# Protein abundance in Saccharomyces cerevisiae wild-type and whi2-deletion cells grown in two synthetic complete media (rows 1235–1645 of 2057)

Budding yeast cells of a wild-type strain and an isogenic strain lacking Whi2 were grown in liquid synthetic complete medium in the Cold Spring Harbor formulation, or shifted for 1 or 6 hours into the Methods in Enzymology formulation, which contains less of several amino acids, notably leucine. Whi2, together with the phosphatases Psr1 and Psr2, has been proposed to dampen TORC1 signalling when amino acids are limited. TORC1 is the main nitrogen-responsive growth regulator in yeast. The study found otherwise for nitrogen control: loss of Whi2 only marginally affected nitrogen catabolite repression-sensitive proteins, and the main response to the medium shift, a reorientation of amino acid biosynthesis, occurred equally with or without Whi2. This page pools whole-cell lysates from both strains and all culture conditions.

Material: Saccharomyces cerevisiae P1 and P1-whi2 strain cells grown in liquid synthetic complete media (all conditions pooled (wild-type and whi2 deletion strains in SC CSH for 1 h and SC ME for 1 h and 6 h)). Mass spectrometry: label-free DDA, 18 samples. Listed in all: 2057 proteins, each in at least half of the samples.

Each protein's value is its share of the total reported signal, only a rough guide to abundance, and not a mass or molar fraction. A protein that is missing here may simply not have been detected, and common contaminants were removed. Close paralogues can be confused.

rank,symbol,share (ppm),found in
1235,SEC28,24,17/18
1236,CTR9,24,18/18
1237,NSA1,24,18/18
1238,UBC9,24,18/18
1239,YIM1,24,18/18
1240,HEM14,24,17/18
1241,YMR196W,24,18/18
1242,YCK1,24,18/18
1243,RBK1,24,18/18
1244,RPC82,24,18/18
1245,DIG1,24,18/18
1246,NUP1,24,18/18
1247,ALG9,24,18/18
1248,PFD1,23,18/18
1249,ALD2,23,18/18
1250,TAN1,23,18/18
1251,HSU1,23,18/18
1252,CCS1,23,15/18
1253,MSS116,23,18/18
1254,ARO7,23,18/18
1255,RCF2,23,18/18
1256,CAB1,23,18/18
1257,RRP6,23,18/18
1258,ISN1,23,18/18
1259,ENT1,23,18/18
1260,SHE10,23,18/18
1261,GIM5,23,18/18
1262,MCD4,23,18/18
1263,SEY1,23,18/18
1264,UBA2,23,18/18
1265,PBP1,23,18/18
1266,TSC13,23,18/18
1267,YMC1,23,18/18
1268,PLB3,23,18/18
1269,YPD1,22,18/18
1270,MIC10,22,18/18
1271,TY1A-PL/TY1A-LR2/TY1A-ER1/…,22,17/18
1272,MSH2,22,18/18
1273,CAF20,22,14/18
1274,BPL1,22,18/18
1275,SSE2,22,18/18
1276,SEH1,22,18/18
1277,NOP10,22,18/18
1278,CCA1,22,18/18
1279,VPS60,22,18/18
1280,UBP1,22,18/18
1281,RSC4,22,18/18
1282,FSH3,22,18/18
1283,TVP18,22,18/18
1284,MCM6,21,18/18
1285,RFC5,21,18/18
1286,ERP2,21,15/18
1287,CAF16,21,18/18
1288,RRP4,21,18/18
1289,PHO85,21,18/18
1290,GSH1,21,18/18
1291,STE20,21,18/18
1292,CDC42,21,18/18
1293,TCB2,21,18/18
1294,PAF1,21,18/18
1295,DIP2,21,18/18
1296,SAG1,21,17/18
1297,NYV1,21,17/18
1298,NQM1,21,18/18
1299,MRP8,20,16/18
1300,YMR31,20,17/18
1301,EDE1,20,18/18
1302,APL5,20,18/18
1303,PTC2,20,18/18
1304,HMG2,20,18/18
1305,YOR131C,20,18/18
1306,SPA2,20,18/18
1307,PNO1,20,18/18
1308,ISD11,20,18/18
1309,YER034W,20,18/18
1310,YML131W,20,18/18
1311,TOM1,20,18/18
1312,UBX7,20,18/18
1313,UBR1,20,18/18
1314,CCR4,20,18/18
1315,RSA4,20,18/18
1316,TRM3,20,18/18
1317,SKI8,20,16/18
1318,MTD1,19,18/18
1319,RSR1,19,18/18
1320,ALB1,19,17/18
1321,MGE1,19,18/18
1322,PPN1,19,18/18
1323,CHD1,19,18/18
1324,ARP9,19,18/18
1325,ERV1,19,16/18
1326,RHO3,19,18/18
1327,KAP122,19,18/18
1328,SDT1,19,18/18
1329,ENA2/ENA5/ENA1,19,18/18
1330,TFG2,19,18/18
1331,RIX1,19,18/18
1332,RAP1,19,18/18
1333,MPC2,19,16/18
1334,YVH1,19,18/18
1335,GNP1,19,17/18
1336,CTF4,19,18/18
1337,GAS3,19,18/18
1338,RIP1,19,15/18
1339,GLE2,19,18/18
1340,CDC55,19,18/18
1341,SWH1,19,18/18
1342,NNR2,18,18/18
1343,PSG1,18,18/18
1344,RIO2,18,18/18
1345,DJP1,18,18/18
1346,NUP159,18,18/18
1347,ENT2,18,18/18
1348,PTK2,18,18/18
1349,YER152C,18,18/18
1350,YCR016W,18,18/18
1351,YGR111W,18,18/18
1352,RRP17,18,18/18
1353,IPI3,18,18/18
1354,ISC1,18,18/18
1355,LTP1,18,18/18
1356,TED1,18,18/18
1357,PBA1,18,18/18
1358,HPM1,18,18/18
1359,YGR210C,18,18/18
1360,UBP14,18,18/18
1361,NMD5,18,18/18
1362,RFC2,18,18/18
1363,TMA10,18,17/18
1364,SRP102,18,18/18
1365,LOC1,18,18/18
1366,MRN1,18,18/18
1367,TSR4,18,18/18
1368,PTC3,18,18/18
1369,SRP21,18,18/18
1370,ATP17,17,15/18
1371,TFG1,17,18/18
1372,CKA1,17,18/18
1373,NUP82,17,18/18
1374,PBI1,17,16/18
1375,TDA3,17,18/18
1376,NOP4,17,18/18
1377,YNR034W-A,17,17/18
1378,CUE5,17,18/18
1379,YLR287C,17,17/18
1380,RFC4,17,18/18
1381,BUD21,17,18/18
1382,AOS1,17,18/18
1383,HAT2,17,18/18
1384,PAM17,17,18/18
1385,LSB5,17,18/18
1386,SED5,17,18/18
1387,YMR130W,17,18/18
1388,UTP7,17,18/18
1389,GAD1,17,18/18
1390,TOP1,17,18/18
1391,VAN1,17,17/18
1392,OSM1,17,18/18
1393,PAT1,17,18/18
1394,MAK16,17,18/18
1395,SMD3,17,14/18
1396,RPF1,17,18/18
1397,YGL159W,17,18/18
1398,MDJ1,17,18/18
1399,HLJ1,17,18/18
1400,MMS2,17,18/18
1401,MIC60,17,17/18
1402,COY1,17,18/18
1403,MDM20,17,18/18
1404,YBR096W,17,18/18
1405,HIF1,17,16/18
1406,MTR3,17,15/18
1407,MET5,17,17/18
1408,LTV1,16,18/18
1409,SFH1,16,18/18
1410,AKR1,16,18/18
1411,YPT6,16,18/18
1412,APL4,16,18/18
1413,SNF7,16,18/18
1414,CRH1,16,18/18
1415,CDC1,16,18/18
1416,YML079W,16,17/18
1417,SRY1,16,17/18
1418,ROK1,16,18/18
1419,PHO81,16,18/18
1420,RAM2,16,18/18
1421,EMP70,16,18/18
1422,RDL1,16,17/18
1423,REH1,16,18/18
1424,YMR090W,16,18/18
1425,PRC1,16,18/18
1426,RKR1,16,17/18
1427,SEC62,16,15/18
1428,RRP42,16,18/18
1429,PDR16,16,18/18
1430,SKI3,16,18/18
1431,RSC9,16,18/18
1432,LAM1,16,11/18
1433,IMH1,16,18/18
1434,RFC3,16,18/18
1435,PHO3/PHO11/PHO5,16,18/18
1436,MRPL35,16,9/18
1437,YBR085C-A,16,18/18
1438,NOT5,16,18/18
1439,SDA1,16,18/18
1440,RTT103,16,18/18
1441,TRM7,15,18/18
1442,HTZ1,15,16/18
1443,MET10,15,18/18
1444,GCD14,15,18/18
1445,SHE3,15,18/18
1446,YPR063C,15,18/18
1447,UTP25,15,18/18
1448,NUP84,15,16/18
1449,TAH1,15,16/18
1450,DYN2,15,18/18
1451,IML2,15,18/18
1452,TY1B-DR6,15,16/18
1453,EFM4,15,18/18
1454,MTC1,15,18/18
1455,APM3,15,18/18
1456,APD1,15,18/18
1457,RCK2,15,18/18
1458,URH1,15,17/18
1459,EFM1,15,18/18
1460,BNA7,15,18/18
1461,TRM2,15,18/18
1462,DCP2,15,18/18
1463,SEC9,15,18/18
1464,CNA1,15,18/18
1465,FMN1,15,18/18
1466,MET12,15,18/18
1467,AKL1,15,16/18
1468,SKP1,15,18/18
1469,ABZ2,15,18/18
1470,DTD1,15,18/18
1471,NPA3,15,18/18
1472,CYC1,15,18/18
1473,YET3,15,18/18
1474,LSM3,15,18/18
1475,PTM1,15,18/18
1476,NOB1,14,17/18
1477,MNP1,14,17/18
1478,ATG8,14,18/18
1479,INM1,14,18/18
1480,GPA1,14,18/18
1481,NUM1,14,18/18
1482,CBF1,14,18/18
1483,YHR045W,14,18/18
1484,NPL6,14,18/18
1485,DFM1,14,18/18
1486,PUF4,14,17/18
1487,CMP2,14,16/18
1488,ARC15,14,17/18
1489,NUP170,14,18/18
1490,TAF6,14,18/18
1491,TRM10,14,16/18
1492,VMA7,14,18/18
1493,SWI3,14,18/18
1494,GFD1,14,18/18
1495,SIM1,14,18/18
1496,CIA1,14,18/18
1497,PRS2,14,18/18
1498,ATG27,14,16/18
1499,MCM5,14,18/18
1500,UBX4,14,16/18
1501,YIF1,14,18/18
1502,GIS2,14,18/18
1503,NNR1,14,17/18
1504,DET1,14,17/18
1505,NAT5,14,18/18
1506,DID2,14,13/18
1507,ALE1,14,18/18
1508,UTP18,14,18/18
1509,NUP192,14,18/18
1510,KAP120,14,18/18
1511,MYO4,14,18/18
1512,MET14,14,15/18
1513,POL1,14,18/18
1514,PBP4,13,18/18
1515,PXP2,13,17/18
1516,RRP40,13,18/18
1517,MCY1,13,18/18
1518,TPK2,13,16/18
1519,YSH1,13,9/18
1520,GBP2,13,18/18
1521,SWD2,13,16/18
1522,UBP2,13,18/18
1523,RSC3,13,18/18
1524,RSM19,13,18/18
1525,YGR266W,13,17/18
1526,KRE5,13,18/18
1527,YIP5,13,18/18
1528,MCM3,13,18/18
1529,YER134C,13,18/18
1530,PMC1,13,18/18
1531,RAD27,13,18/18
1532,EMC4,13,18/18
1533,YNL035C,13,18/18
1534,SIP5,13,18/18
1535,RPS30B/RPS30A,13,18/18
1536,FIS1,13,17/18
1537,CMS1,13,16/18
1538,CYB5,13,16/18
1539,SGT1,13,18/18
1540,YME1,13,17/18
1541,SOF1,13,18/18
1542,TFA2,13,18/18
1543,AGE2,13,18/18
1544,DDI1,13,18/18
1545,OST2,13,12/18
1546,CWP1,13,13/18
1547,NOP8,13,18/18
1548,GCD10,13,18/18
1549,VPS27,13,18/18
1550,PTC7,13,17/18
1551,ECM15,12,15/18
1552,RPC53,12,14/18
1553,NMA1,12,18/18
1554,UBC6,12,18/18
1555,FDC1,12,18/18
1556,ORM1,12,15/18
1557,GTS1,12,18/18
1558,AFG2,12,18/18
1559,CST26,12,16/18
1560,PRP19,12,15/18
1561,FUB1,12,14/18
1562,NSG1,12,18/18
1563,MAS2,12,18/18
1564,DOM34,12,18/18
1565,MVP1,12,17/18
1566,ARP5,12,18/18
1567,NRK1,12,16/18
1568,MPD2,12,17/18
1569,GPI8,12,13/18
1570,TRS23,12,18/18
1571,URB2,12,18/18
1572,ARO10,12,17/18
1573,TYW1,12,17/18
1574,TAE1,12,18/18
1575,OCH1,12,18/18
1576,CDC34,12,17/18
1577,COG5,12,18/18
1578,SUA7,12,17/18
1579,YHR112C,12,18/18
1580,TMA64,12,18/18
1581,ECM1,12,18/18
1582,ERG29,11,18/18
1583,MPM1,11,17/18
1584,GPI17,11,18/18
1585,ERV46,11,18/18
1586,YKL023W,11,18/18
1587,URA8,11,18/18
1588,SPT15,11,18/18
1589,SUA5,11,15/18
1590,CBC2,11,13/18
1591,EPS1,11,18/18
1592,MKT1,11,14/18
1593,SST2,11,17/18
1594,NUP85,11,18/18
1595,APL6,11,18/18
1596,ERJ5,11,18/18
1597,GOR1,11,17/18
1598,RHO2,11,17/18
1599,IMP3,11,17/18
1600,VPS4,11,18/18
1601,ANB1,11,16/18
1602,UTR2,11,17/18
1603,MRPL13,11,18/18
1604,DIA1,11,18/18
1605,DRS2,11,17/18
1606,MCM7,11,17/18
1607,RPB7,11,13/18
1608,TRM44,11,17/18
1609,NUP145,11,18/18
1610,AIM24,11,18/18
1611,DFR1,11,17/18
1612,MKC7,11,17/18
1613,GET1,11,18/18
1614,ATP15,11,17/18
1615,CDC9,10,18/18
1616,DAP2,10,18/18
1617,NDI1,10,18/18
1618,YBR137W,10,12/18
1619,TBF1,10,18/18
1620,RAT1,10,18/18
1621,NFU1,10,18/18
1622,HAL5,10,18/18
1623,CCC1,10,17/18
1624,TCD2,10,18/18
1625,CPR2,10,17/18
1626,EMC3,10,14/18
1627,ACL4,10,18/18
1628,IMP2',10,18/18
1629,TRM11,10,18/18
1630,DPH6,10,17/18
1631,HRK1,10,17/18
1632,YRB2,10,18/18
1633,OTU1,10,17/18
1634,GIM4,10,14/18
1635,MIC26,10,16/18
1636,PMT3,10,17/18
1637,SCH9,10,17/18
1638,COS8,10,17/18
1639,PSD1,9.9,17/18
1640,FOL3,9.9,18/18
1641,IOC2,9.8,18/18
1642,SSM4,9.8,18/18
1643,EMC5,9.8,15/18
1644,SHE2,9.8,18/18
1645,PAP1,9.8,15/18